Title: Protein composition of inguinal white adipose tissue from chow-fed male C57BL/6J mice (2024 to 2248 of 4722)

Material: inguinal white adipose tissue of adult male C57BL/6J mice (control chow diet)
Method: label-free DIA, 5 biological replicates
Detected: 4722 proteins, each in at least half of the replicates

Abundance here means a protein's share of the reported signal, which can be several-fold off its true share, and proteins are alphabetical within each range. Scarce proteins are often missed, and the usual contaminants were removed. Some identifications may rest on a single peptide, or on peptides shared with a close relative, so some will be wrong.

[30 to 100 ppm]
Aarsd1
Abcd3
Abcf1
Abhd12
Abi1
Acot8
Acsm3
Ada
Agk
Alox15
Aox1
Arhgap25
Arhgap45
Arhgef1
Arhgef2
Arl3
Arl5a
Arsa
Atp1b1
Atp2a3
Atp5mg
Atpaf2
Bag1
Bclaf1
Bmp7/Bmp5
Brox
C2
C4bpa
C8b
Cbfb
Ccdc50
Cd1d1
Cd2ap
Cd48
Cd55
Cdc23
Cdc42bpb
Colgalt1
Cpb2
Cpn2
Creb1
Crocc2
Csrp2
Cstf2
Ctnnd1
Cul2
Cyp20a1
Cyth3
Dab2ip
Dctn3
Dhrs7b
Dnaja3
Dnm1
Dtymk
Echdc3
Ehd3
Emilin1
Eng
Enoph1
Epb41l1
Erbin
Exosc9
F3
FAM120A
Fam162a
Fbln5
Fbn2
Fcer1g
Flad1
Fnbp1
Fuca1
Fundc2
Fxyd1
Gaa
Gbp3
Glmp
Glrx
Gltp
Gpihbp1
Gripap1
Grk2
Hk3
Hnrnpa0
Hnrnph2
Hook3
Hspa4l
Impdh2
Inpp1
Iqgap2
Irgq
Isyna1
Itih5
Jam3
Jchain
Jpt1
Klkb1
Kpna4
Lemd2
Lrp1b
Lrrn4cl
Man2b1
Map6
Mcee
Me2
Mettl26
Mia3
Mlec
Mrc2
Mrps30
Msr1
Mt-Cyb
Mtdh
Mtrex
Mtx1
Nceh1
Ncoa5
Ndufb4
Nek9
Nfkb2
Nfkbib
Nfs1
Nhlrc2
Nono
Nop56
Nop58
Npm3
Nrdc
Os9
P01801 (Ig heavy chain V-III region J606)
Pabpn1
Paip1
Palld
Papss1
Pcyt1a
Pdcl
Pde3a
Pdk1
Pdlim4
Pigs
Pla2g15
Plekho2
Plin3
Plvap
Pnn
Pnpla8
Poldip2
Polr2h
Ppie
Ppih
Ppil1
Ppp1r1a
Ppp2r1b
Ppp6c
Ppp6r1
Ppt1
Prep
Prkaa1
Prkar1a
Prpf40a
Pwp2
Pxn
Q8WUR0 (Protein C19orf12 homolog)
Rab34
Rab8a
Rangap1
Rbm39
Rbpms
Rgcc
Rhob
Rhot1
Rpa2
Rpe
Rpl18a
Rpl36a
Rpl39
Rps3a
Rrp9
Rtn1
Saa2
Sap18
Sdf2l1
Septin2
Septin6
Sf1
Slc2a1
Slc35f6
Snx17
Spg21
Srsf5
Stoml2
Strn
Stx8
Supt16h
Syne1
Synj1
Tacc1
Tbl2
Thbs1
Themis2
Thrsp
Timm9
Tjp1
Tm9sf4
Tmc4
Tmem120b
Tmem30a
Tns2
Tollip
Tomm34
Tpp2
Trappc13
Trim25
Trip10
Tsg101
Tsn
Txn2
Upf1
Vrk1
Vwf
Washc3
Wbp2
Wdr18
Yap1
Ybx3
Zyx